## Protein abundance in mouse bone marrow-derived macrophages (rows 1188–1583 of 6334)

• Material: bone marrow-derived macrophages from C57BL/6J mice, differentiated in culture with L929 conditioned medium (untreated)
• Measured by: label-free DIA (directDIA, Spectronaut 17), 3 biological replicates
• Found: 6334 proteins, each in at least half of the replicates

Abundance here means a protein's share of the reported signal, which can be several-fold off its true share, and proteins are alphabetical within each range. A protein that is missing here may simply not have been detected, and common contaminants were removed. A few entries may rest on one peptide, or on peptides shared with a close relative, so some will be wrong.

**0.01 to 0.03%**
• Abce1
• Acadvl
• Aco1
• Acot13
• Acox3
• Acsl5
• Acta2/Actg2
• Add1
• Adprh
• Adrm1
• Agps
• Aifm1
• Alcam
• Aldh3a2
• Ap1g1
• Ap1s2
• Ap3m1
• Apeh
• Apmap
• Arhgap25
• Arhgef2
• Arhgef6
• Arhgef7
• Arrb1
• Atg3
• Atp5f1e
• Atp6ap2
• Atp6v1d
• B2m
• Bak1
• Bid
• Bzw2
• C3
• Cab39l
• Cad
• Camk1
• Cbl
• Cbr3
• Cd84
• Cdk11b
• Cdk2
• Cdv3
• Celf2
• Chchd3
• Chd4
• Chil3
• Chmp3
• Cisd2
• Ckap5
• Clcn7
• Clec12a
• Clns1a
• Clptm1
• Cmtm3
• Copg1
• Copg2
• Cops4
• Cops6
• Cpsf6
• Cryl1
• Csf1r
• Csk
• Cst3
• Ctnnd1
• Cul1
• Cybb
• Cyc1
• Dctn1
• Dcxr
• Ddx42
• Ddx46
• Ddx56
• Degs1
• Denr
• Derl1
• Dhcr24
• Dhrs1
• Dhx58
• Dnajc7
• Dnmt1
• Dok2
• Dus3l
• Dync1i2
• Dync1li2
• Dynlrb1
• Ebp
• Edc4
• Eftud2
• Eif3a
• Eif3m
• Emc1
• Endod1
• Eps15l1
• Erh
• Erlin2
• Etfdh
• Evl
• F13a1
• Fhl3
• Fis1
• Flii
• Folr2
• Gabarap
• Galnt2
• Gapvd1
• Gatd1
• Get4
• Gfus
• Gga1
• Gmip
• Gmps
• Gnaq
• Gpx4
• Grk2
• Grpel1
• Gsk3b
• Gvin1
• H2ac21
• H3-5/H3-3a
• Hat1
• Hgs
• Hgsnat
• Hic2
• Hmgcl
• Hras
• Htatip2
• Icam1
• Ifit1
• Ifit2
• Ifit3
• Ilf2
• Itm2b
• Katna1
• Klc1
• Lamtor1
• Lamtor2
• Lamtor3
• Lars1
• Letm1
• Lig1
• Lilrb4a
• Lima1
• Lims1
• Lrpap1
• Lrpprc
• Lrrc25
• Lrrfip1
• Lsm6
• Luc7l2
• Lxn
• Ly6e
• Map1lc3b
• Map7d1
• Mapk14
• Mat2b
• Matr3
• Mcm7
• Memo1
• Metap1
• Mki67
• Mogs
• Mrpl12
• Mtch1
• Mtch2
• Mtpn
• Mtrex
• Mtss1
• Mvd
• Mycbp
• Nae1
• Napg
• Nasp
• Ncf1
• Ndrg1
• Ndufa10
• Ndufa13
• Ndufa7
• Ndufb5
• Ndufs2
• Ndufs3
• Ndufv1
• Niban1
• Nipsnap3b
• Nmt2
• Nomo1
• Nop56
• Npc1l1
• Nploc4
• Nqo2
• Nsdhl
• Nsfl1c
• Nt5c2
• Numa1
• Nup155
• Oas3
• Oxsr1
• Pafah1b3
• Pbdc1
• Pck2
• Pdap1
• Pdcl3
• Pfas
• Pfdn2
• Pfdn6
• Pfkl
• Pgrmc1
• Picalm
• Pin1
• Pkn1
• Pla2g15
• Pla2g4a
• Plaa
• Plbd2
• Plxnb2
• Pml
• Polr2a
• Polr2b
• Pon3
• Ppa1
• Ppid
• Ppp1cb
• Ppp2r2a
• Ppp4c
• Ppp5c
• Prmt5
• Prpf8
• Psmb10
• Psmc3
• Psmd5
• Psme3
• Pstpip1
• Ptbp3
• Ptk2
• Ptms
• Ptpn1
• Puf60
• Pycr3
• Pyhin1
• Rab35
• Rab3il1
• Rab4b
• Rala
• Ranbp3
• Rap1gds1
• Rbm25
• Rbm39
• Rbpj
• Rexo2
• Rfc2
• Rgs10
• Rheb
• Rigi
• Rnf213
• Rnps1
• Rpa1
• Rraga
• Rrm1
• Sae1
• Samm50
• Sars1
• Sash3
• Scarb2
• Sec13
• Sec22b
• Sec31a
• Sec61a1
• Sec61g
• Selenof
• Septin7
• Sf1
• Sf3a1
• Sh3gl1
• Sh3pxd2b
• Slc25a1
• Slc66a3
• Slk
• Smap2
• Smc2
• Smc4
• Smpdl3a
• Snap23
• Snap29
• Snrpd2
• Snx6
• Snx8
• Soat1
• Sod2
• Sord
• Spn
• Sptbn1
• Srek1
• Srp68
• Srrm2
• Srrt
• Srsf5
• Ssr3
• Stk3
• Stt3b
• Stx12
• Stx4
• Stxbp3
• Sun2
• Supt16h
• Syk
• Synj1
• Taok1
• Taok3
• Tap1
• Tars1
• Tbca
• Tcof1
• Tgm2
• Tgtp2/Tgtp1
• Themis2
• Thrap3
• Tm9sf3
• Tmed2
• Tmem106a
• Tmem33
• Tmsb10
• Tnfaip8l2
• Tpm2
• Trappc2
• Trappc3
• Trpv2
• Tubal3
• U2af1
• Uba2
• Uba6
• Ube2a
• Ube2i
• Ube2q1
• Ubqln2
• Uchl1
• Uchl3
• Uchl5
• Ufm1
• Uqcrfs1
• Uqcrq
• Vav1
• Vps11
• Vps25
• Vps26b
• Vps33a
• Vps39
• Vps4b
• Wars1
• Wdr82
• Wnk1
• Ykt6
• Zc3hav1
• Zmpste24

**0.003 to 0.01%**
• Acp2
• Aimp2
• Btf3l4
• C3ar1
• Ccdc22
• Ccdc88b
• Cops5
• Cox7c
• Dck
• Dnajc8
• Dynll2
• Eif1b
• Farsa
• Fxr1
• Galc
• Gatd3
• Gmppa
• Gmppb
• Hnrnpdl
• Laptm5
• Mospd2
• Myh14
• Naa50
• Nek7
• Nup62
• Pdxdc1
• Ppt1
• Prpsap2
• Prrc1
• Psmd9
• Ptpre
• Ralb
• Rps27
• Rufy3
• Sec23a
• Spcs1
• Sptlc1
• Stk4
• Stxbp1
• Tlr7
• Tomm34
• Top2b
• Tsg101
• Vbp1